RGD1304567 – UPF0688 protein C1orf174 homolog in Rattus norvegicus

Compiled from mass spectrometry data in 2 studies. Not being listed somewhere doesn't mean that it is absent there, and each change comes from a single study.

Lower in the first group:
  neonatal rat ventricular myocytes in culture; Tbx18 transduction vs GFP transduction: 1.5x (n=5)

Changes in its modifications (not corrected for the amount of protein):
  S22 phosphorylation (G3V981): differentiated rat L6 myotubes; thapsigargin vs untreated: 3.3x higher (n=4)
  S22 phosphorylation (G3V981): differentiated rat L6 myotubes; hyperosmotic stress vs untreated: 3x higher (n=3)
  S25 phosphorylation (G3V981): differentiated rat L6 myotubes; aripiprazole vs untreated: 1.9x higher (n=4)